# Butylphthalide

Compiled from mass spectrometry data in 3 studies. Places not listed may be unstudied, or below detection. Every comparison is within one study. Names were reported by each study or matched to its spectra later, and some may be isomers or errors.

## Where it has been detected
• several tissues (Coriandrum sativum); 1 study
• fruit (Eriobotrya japonica); 1 study
• ketchup (Solanum lycopersicum); 1 study